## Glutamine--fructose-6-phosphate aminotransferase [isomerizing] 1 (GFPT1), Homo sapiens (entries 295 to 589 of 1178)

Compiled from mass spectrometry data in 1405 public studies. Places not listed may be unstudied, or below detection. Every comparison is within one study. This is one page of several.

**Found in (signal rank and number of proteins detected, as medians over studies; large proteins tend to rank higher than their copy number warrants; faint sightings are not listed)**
cerebral organoids | #710 of 5700 (8 studies, middle half 620 to 1100)
decidua | #410 of 1900 (1 study)
1BR3-hTERT cells | #820 of 7400 (1 study)
Mast97 cells | #890 of 8700 (1 study)
SUM159PT cells | #720 of 5600 (5 studies, 530 to 1700)
A431/CCKBR cells | #570 of 3500 (1 study)
OV81.2 cells | #820 of 7200 (1 study)
UT-7 cells | #740 of 5900 (1 study)
HEL92.1.7 cells | #740 of 5800 (1 study)
bone marrow mesenchymal stromal cells | #680 of 4800 (2 studies, 370 to 980)
HAP1 cells | #820 of 7000 (12 studies, middle half 690 to 920)
451Lu cells | #610 of 4000 (1 study)
MAST109 cells | #910 of 8700 (1 study)
monocyte-derived mature dendritic cells (Homo sapiens with Human alphaherpesvirus 1) | #610 of 3900 (1 study)
SW620 cells | #700 of 5000 (6 studies, 590 to 860)
HFF-1 cells (Homo sapiens with Monkeypox virus) | #540 of 3000 (1 study)
A375 cells | #740 of 5800 (15 studies, middle half 620 to 1100)
kidney tubulointerstitium | #810 of 6800 (1 study)
ES-2 cells | #690 of 4800 (1 study)
THP-1 cells (Homo sapiens with Semliki Forest virus) | #700 of 4900 (1 study)
iPSC-derived endothelial cells | #820 of 6700 (1 study)
RS4;11 cells | #760 of 5800 (1 study)
MCF7 cells | #650 of 4200 (37 studies, middle half 480 to 860)
LPS141 cells | #820 of 6600 (1 study)
H9 embryonic stem cells | #680 of 4600 (1 study)
cytotrophoblast progenitor cells | #540 of 2900 (1 study)
stem cell-derived cardiomyocyte aggregates | #640 of 4000 (1 study)
LOUCY cells | #610 of 3600 (1 study)
HPB-ALL cells | #580 of 3200 (1 study)
Huh7 cells (Homo sapiens with Zika virus) | #430 of 1800 (1 study)
KM12 cells | #760 of 5500 (2 studies, 460 to 1100)
HFF-1 cells | #700 of 4700 (4 studies, 460 to 980)
MelJuSo cells | #730 of 5000 (2 studies, 720 to 740)
RC-K8 cells | #920 of 7800 (1 study)
iPS cells | #600 of 3400 (5 studies, 430 to 800)
PL45 cells | #520 of 2500 (1 study)
Hs68 cells | #350 of 1200 (1 study)
monocyte-derived mature dendritic cells (Homo sapiens with Human alphaherpesvirus 2) | #650 of 3900 (1 study)
HFF cells infected with parasites (Toxoplasma gondii with Homo sapiens) | #660 of 4000 (1 study)
endometrial stromal cells | #370 of 1300 (1 study)
embryoid bodies | #890 of 7200 (1 study)
NCH82 cells | #540 of 2600 (1 study)
KYSE-270 cells | #960 of 8300 (1 study)
liver microtissues | #380 of 1300 (1 study)
U251 cells | #780 of 5400 (3 studies, 510 to 790)
A549-ACE2 cells (Homo sapiens with Severe acute respiratory syndrome-related coronavirus) | #800 of 5700 (1 study)
K562 cells | #810 of 5900 (23 studies, middle half 550 to 1300)
Panc-1 cells | #790 of 5600 (8 studies, middle half 520 to 1100)
MFM223 and MDA-MB-231 cells | #880 of 6900 (1 study)
gingival fibroblasts (Homo sapiens with Human alphaherpesvirus 1) | #760 of 5200 (1 study)
NCI-H1650 cells | #610 of 3300 (1 study)
HL-60 cells | #780 of 5400 (5 studies, 640 to 1900)
OCI-Ly1 cells | #950 of 7900 (1 study)
SW480 cells | #880 of 6700 (8 studies, middle half 620 to 1100)
A549-ACE2 cells | #810 of 5700 (3 studies, 780 to 890)
C-28/I2 cells | #660 of 3800 (1 study)
HUVEC-CS cells | #830 of 5900 (1 study)
RD cells | #950 of 7700 (2 studies, 890 to 1000)
A549-ACE2 cells (Homo sapiens with Severe acute respiratory syndrome coronavirus 2) | #820 of 5700 (3 studies, 680 to 870)
THP-1 cells (Homo sapiens with Mycobacterium marinum) | #600 of 3100 (1 study)
distal colon | #430 of 1600 (1 study)
H1944 cells | #560 of 2700 (1 study)
iPSC-derived astrocytes (Homo sapiens with JC polyomavirus) | #950 of 7600 (1 study)
MDA-MB-415 cells | #690 of 4000 (1 study)
SUP-T1 cells | #570 of 2700 (2 studies, 410 to 730)
SNU-423 cells | #890 of 6600 (1 study)
RPMI-8226 cells | #870 of 6200 (2 studies, 580 to 1200)
HFFF-TERT fibroblasts (Homo sapiens with human cytomegalovirus) | #840 of 5800 (1 study)
KBM-7 cells | #960 of 7500 (1 study)
ARPE-19 cells | #900 of 6600 (2 studies, 580 to 1200)
RT-112 cells | #570 of 2600 (2 studies, 350 to 780)
MO3.13 cells | #460 of 1700 (3 studies, 420 to 1100)
NUGC-4 cells | #540 of 2300 (1 study)
SCaBER cells | #830 of 5400 (1 study)
cortical organoids | #780 of 4900 (4 studies, 500 to 950)
OKF6/TERT1 cells | #730 of 4100 (1 study)
mature monocyte-derived dendritic cells (Homo sapiens with human herpesvirus 2) | #700 of 3800 (1 study)
JHOC-5 cells | #940 of 6900 (2 studies, 710 to 1200)
WM-266-4 cells | #570 of 2500 (1 study)
C3A cells | #670 of 3400 (1 study)
AGS cells | #830 of 5300 (3 studies, 630 to 910)
breast | #880 of 5900 (3 studies, 630 to 2000)
pancreatic cancer cells | #910 of 6300 (3 studies, 830 to 1700)
bladder cancer cell lines | #800 of 4900 (1 study)
SEM cells | #1000 of 8100 (1 study)
THP-1 macrophages | #840 of 5200 (8 studies, middle half 480 to 1300)
Huh7 cells (Homo sapiens with Poliovirus) | #490 of 1800 (1 study)
RPE1 cells | #640 of 3000 (5 studies, 380 to 1000)
SKM-1 cells | #900 of 6000 (1 study)
NCI-H2030 cells | #870 of 5600 (2 studies, 600 to 1100)
MKN45 cells | #570 of 2400 (1 study)
proximal colon | #460 of 1600 (1 study)
MDA-MB-231 cells | #750 of 4100 (40 studies, middle half 600 to 1000)
H1792 cells | #630 of 2900 (1 study)
breast tumor | #750 of 4100 (7 studies, 430 to 2900)
low-grade serous ovarian carcinoma cell lines | #870 of 5500 (1 study)
CCRF-CEM cells | #710 of 3600 (1 study)
H292 cells | #480 of 1700 (1 study)
MKN cells | #560 of 2200 (1 study)
OPM-2 cells | #1100 of 8100 (1 study)
SK-N-BE(2) cells (Homo sapiens with Human alphaherpesvirus 3) | #890 of 5600 (1 study)
BxPC-3 cells | #690 of 3300 (3 studies, 690 to 700)
NCI-H1975 cells | #880 of 5500 (2 studies, 310 to 1500)
maternal-fetal contact region | #410 of 1200 (1 study)
A431 cells | #940 of 6200 (4 studies, 580 to 2000)
OECM-1 cells | #980 of 6700 (1 study)
RCC4 cells | #960 of 6300 (1 study)
Merkel cell carcinoma xenograft tumor (Homo sapiens with Mus musculus) | #1200 of 11000 (1 study)
lung adenocarcinoma cells | #1000 of 7100 (2 studies, 970 to 1100)
AC16 cells | #980 of 6500 (2 studies, 920 to 1000)
iPSC-derived cardiomyocyte differentiation culture | #800 of 4400 (1 study)
dermal lymphatic endothelial cells | #830 of 4600 (1 study)
terminal ileum | #480 of 1500 (1 study)
DU145 cells | #970 of 6200 (2 studies, 900 to 1000)
tumor pericytes | #920 of 5600 (1 study)
PEER cells | #720 of 3400 (1 study)
colon cancer cells | #960 of 6100 (1 study)
293T cells (Homo sapiens with Severe acute respiratory syndrome coronavirus 2) | #1100 of 7600 (1 study)
A2780 cells | #1100 of 7300 (3 studies, 610 to 1100)
synovial fibroblasts | #960 of 6000 (1 study)
paraganglioma | #730 of 3500 (1 study)
T24 cells | #820 of 4400 (4 studies, 490 to 1400)
A1847 cells | #820 of 4400 (1 study)
cervical squamous cell carcinoma cells | #1000 of 6300 (1 study)
iPSC-derived cardiomyocytes | #850 of 4600 (8 studies, middle half 800 to 1500)
Huh-7 Lunet cells | #660 of 2700 (1 study)
HUVEC | #990 of 6000 (7 studies, 300 to 1900)
iPSC-derived podocytes | #750 of 3400 (1 study)
H460 cells | #890 of 4800 (2 studies, 700 to 1100)
SUIT-2 cells | #610 of 2300 (2 studies, 610 to 620)
Hs 766T cells | #630 of 2400 (2 studies, 580 to 680)
aortic smooth muscle cells | #930 of 5300 (1 study)
Huh7 cells (Homo sapiens with Dengue virus) | #550 of 1800 (1 study)
brain microvascular endothelial cells | #900 of 4900 (5 studies, 720 to 1200)
WaGa cells (Homo sapiens with Merkel cell polyomavirus) | #840 of 4200 (1 study)
nasal epithelium ALI culture (Homo sapiens with Severe acute respiratory syndrome coronavirus 2) | #850 of 4300 (1 study)
P12-ICHIKAWA cells | #750 of 3300 (1 study)
tumor | #1000 of 6200 (1 study)
liver | #890 of 4700 (21 studies, middle half 740 to 1200)
adipose-derived stem cells | #730 of 3100 (1 study)
pancreatic neuroendocrine neoplasm | #1100 of 7000 (1 study)
pluripotent stem cells | #990 of 5600 (1 study)
lymphoma cell lines | #1300 of 9100 (1 study)
A549 cells (Homo sapiens with Severe acute respiratory syndrome coronavirus 2) | #850 of 4100 (4 studies, 320 to 1300)
neural stem cells | #1200 of 8400 (2 studies, 990 to 1500)
prostate cancer organoids | #1100 of 7100 (1 study)
differentiated neural progenitor cells | #1000 of 5900 (1 study)
BeWo b30 cells | #850 of 4000 (1 study)
dermal microvascular endothelial cells | #1100 of 6700 (2 studies, 710 to 1500)
tear fluid and conjunctival cells | #440 of 1100 (1 study)
nasal epithelium ALI culture | #890 of 4300 (1 study)
KGN cells | #870 of 4100 (3 studies, 460 to 1100)
upper respiratory tract swabs (Homo sapiens with Severe acute respiratory syndrome coronavirus 2) | #470 of 1200 (1 study)
bone marrow mesenchymal progenitor cells | #800 of 3500 (1 study)
MIA PaCa-2 cells | #990 of 5200 (10 studies, middle half 720 to 1300)
D283 Med cells | #1300 of 9600 (1 study)
subcutaneous adipose tissue | #860 of 3900 (3 studies, 700 to 2200)
NB4 cells | #970 of 4900 (2 studies, 820 to 1100)
neuroblastoma cells | #860 of 3800 (1 study)
nasal secretions | #520 of 1400 (1 study)
786-O cells | #560 of 1600 (1 study)
retinal pigment epithelium | #1200 of 7100 (1 study)
rectal cancer | #880 of 4000 (1 study)
BEAS-2B cells | #1000 of 5100 (2 studies, 780 to 1200)
SCC61 cells | #810 of 3300 (1 study)
HaCaT cells (Homo sapiens with Human alphaherpesvirus 1) | #1100 of 5800 (1 study)
SK-HEP-1 cells | #850 of 3600 (1 study)
PLB-985 cells | #1100 of 5900 (1 study)
HCA2 fibroblasts | #630 of 2000 (1 study)
SET-2 cells | #1100 of 5900 (1 study)
SNU-387 cells | #1100 of 6300 (2 studies, 990 to 1300)
RH36 cells | #930 of 4300 (1 study)
143B cells | #960 of 4500 (1 study)
293T cells | #1100 of 5400 (2 studies, 1000 to 1100)
T47D cells | #940 of 4300 (8 studies, middle half 820 to 1000)
HSMM-C3 cells | #930 of 4100 (1 study)
LNCaP-abl cells | #630 of 1900 (1 study)
kidney cortex | #990 of 4600 (2 studies, 940 to 1000)
T cells | #900 of 3900 (6 studies, 660 to 1200)
placental villi (Homo sapiens with Zika virus) | #820 of 3200 (1 study)
SK-BR-3 cells | #1100 of 5600 (3 studies, 400 to 2200)
skeletal muscle myotubes | #850 of 3400 (2 studies, 390 to 1300)
prostate cancer cells | #1200 of 7100 (3 studies, 520 to 1300)
hepatocyte spheroids | #820 of 3200 (3 studies, 560 to 990)
pericytes | #1200 of 6500 (1 study)
HFE145 cells | #710 of 2400 (1 study)
BLM cells | #1300 of 7700 (1 study)
microglia | #1300 of 7200 (1 study)
proximal tubular epithelial cells | #1200 of 6400 (1 study)
duodenum | #540 of 1300 (2 studies, 530 to 550)
melanoma | #1300 of 7300 (3 studies, 1200 to 2100)
HEK293 Flp-In cells | #1400 of 8400 (1 study)
SK-N-SH cells (Homo sapiens with Severe acute respiratory syndrome coronavirus 2) | #1000 of 4600 (1 study)
EA.hy926 cells | #1300 of 7900 (2 studies, 1200 to 1400)
HMC3 cells | #1300 of 8100 (2 studies, 600 to 2100)
midbrain organoids | #990 of 4400 (2 studies, 650 to 1300)
neural stem cell spheroids | #770 of 2600 (1 study)
iPSC-derived neural cells | #1400 of 8300 (1 study)
MM6 cells | #1200 of 5900 (1 study)
OMM2.5 cells | #870 of 3400 (1 study)
HSB-2 cells | #860 of 3300 (1 study)
MCF7-TR cells | #540 of 1300 (1 study)
LN-18 cells | #720 of 2300 (1 study)
lung | #1000 of 4700 (7 studies, 250 to 2100)
SNU-475 cells | #490 of 1000 (1 study)
BT-549 cells | #1200 of 5900 (4 studies, 500 to 1600)
OE33 cells | #1000 of 4600 (2 studies, 690 to 1400)
umbilical vein endothelial cells | #990 of 4100 (6 studies, 340 to 1200)
placental villi | #880 of 3200 (1 study)
H1299 cells | #1300 of 7300 (3 studies, 750 to 1600)
A375R cells | #1200 of 5600 (1 study)
telencephalic organoids | #1200 of 5900 (1 study)
CD4+CCR6+ T cells | #1100 of 5000 (1 study)
bone marrow-derived mesenchymal stromal cells | #400 of 650 (1 study)
hepatocytes | #920 of 3500 (7 studies, 520 to 1200)
Mono-Mac-6 cells | #1200 of 6000 (1 study)
3D bone model | #900 of 3300 (1 study)
keratinocytes | #980 of 4000 (5 studies, 790 to 1500)
hTERT-BJ-5ta fibroblasts | #750 of 2300 (1 study)
HaCaT cells | #1100 of 4900 (6 studies, 97 to 2300)
HMEC-1 cells | #900 of 3300 (1 study)
NIH:OVCAR-3 cells | #1100 of 4900 (1 study)
thyroid gland | #1000 of 4100 (2 studies, 970 to 1000)
HEK293T cells | #1100 of 5300 (45 studies, middle half 940 to 1500)
glioblastoma stem cells | #920 of 3400 (1 study)
brainstem organoids | #870 of 3000 (1 study)
HPDE cells | #800 of 2500 (1 study)
blastocyst | #1200 of 5800 (1 study)
primary hepatocytes | #1100 of 4900 (3 studies, 870 to 1200)
U937 cells | #1200 of 5400 (6 studies, 810 to 1400)
2-cell embryo | #1300 of 6100 (1 study)
adrenal gland | #1300 of 6900 (2 studies, 1100 to 1600)
HEK293 cells | #1200 of 5500 (51 studies, middle half 920 to 1500)
macrophages | #970 of 3600 (2 studies, 710 to 1200)
cardiac endothelial cells | #1500 of 8400 (1 study)
blood platelets | #1000 of 4100 (1 study)
olfactory neuroepithelial cells | #870 of 2900 (1 study)
ALL-SIL cells | #930 of 3300 (1 study)
PANC-1 and stellate cell co-culture | #760 of 2200 (1 study)
NB1 cells | #1500 of 8300 (2 studies, 1300 to 1700)
brown adipocytes | #900 of 3100 (1 study)
AMO-1 cells | #1000 of 3900 (2 studies, 500 to 1600)
Flp-In 293 cells | #1400 of 7700 (1 study)
HBEC3-KT cells | #1100 of 4600 (1 study)
GSC456 glioblastoma stem cells | #1400 of 7000 (1 study)
LN-229 cells | #540 of 1100 (1 study)
liver endothelial cells | #1500 of 8400 (1 study)
EGI-1 cells | #1300 of 5800 (1 study)
SK-MEL-2 cells | #1400 of 6600 (1 study)
iPSC-derived cortical neurons | #1200 of 5500 (2 studies, 1000 to 1500)
brain endothelial cells | #1600 of 8500 (1 study)
SIG-M5 cells | #1300 of 5800 (1 study)
SH-SY5Y cells | #1400 of 7300 (14 studies, middle half 1100 to 1700)
CD4+ T cells | #1200 of 5200 (4 studies, 1100 to 3400)
PeTa cells | #1000 of 3700 (1 study)
CD4+ CAR-T cells | #1200 of 5100 (1 study)
aortic endothelial cells | #1300 of 6100 (2 studies, 1100 to 1600)
pleura | #1300 of 5500 (1 study)
HFE cells | #700 of 1700 (1 study)
SQ20B cells | #970 of 3200 (1 study)
92-1 cells | #930 of 2900 (1 study)
embryo | #590 of 1200 (1 study)
HEL cells | #1300 of 5500 (1 study)
visceral adipose tissue | #840 of 2400 (2 studies, 820 to 850)
HT-1080 cells | #1200 of 5000 (5 studies, 1100 to 1300)
Expi293F cells | #1000 of 3400 (1 study)
induced neurons | #1400 of 6700 (4 studies, 1000 to 1700)
epithelium overlying fibroblastic foci | #880 of 2500 (1 study)
VL-17A cells | #1400 of 6100 (1 study)
SK-MEL-147 cells | #1600 of 8000 (1 study)
intrahepatic cholangiocarcinoma cell lines | #910 of 2700 (1 study)
QBI-293 cells | #1500 of 7000 (1 study)
Kasumi-1 cells | #1200 of 4500 (3 studies, 830 to 1300)
UM-UC-3 cells | #1100 of 4100 (2 studies, 970 to 1300)
HK-2 cells | #1200 of 4600 (2 studies, 890 to 1500)
neuroepithelial stem cells | #1000 of 3200 (1 study)
THP-1 cells | #1200 of 4600 (18 studies, middle half 710 to 1500)
PL-21 cells | #1400 of 5700 (1 study)
kidney endothelial cells | #1700 of 8500 (1 study)
stem cell-derived islets | #1200 of 4700 (1 study)
iPSC-derived midbrain dopaminergic neurons | #1500 of 6800 (2 studies, 1100 to 1900)
iPSC-derived macrophages | #1200 of 4500 (4 studies, 750 to 2400)
lung endothelial cells | #1700 of 8500 (1 study)
activated CD4+ T cells | #1100 of 3400 (1 study)
iPSC-derived cardioids | #1200 of 4600 (1 study)
neural progenitor cells | #1400 of 5700 (5 studies, 1100 to 1500)
T-REx-293 cells | #1500 of 7100 (2 studies, 1200 to 1900)
myospheres | #910 of 2500 (1 study)
pericytes (Homo sapiens with Human immunodeficiency virus 1 with Severe acute respiratory syndrome coronavirus 2) | #1500 of 6500 (1 study)
CHLA-266 cells | #960 of 2700 (1 study)
epidermis | #800 of 1900 (1 study)
LP-1 cells | #1700 of 8100 (1 study)
iPSC-derived astrocytes | #1500 of 6900 (3 studies, 900 to 2700)
monocyte-derived macrophages | #1200 of 4300 (9 studies, middle half 1100 to 1500)
blood outgrowth endothelial cells | #1700 of 8300 (1 study)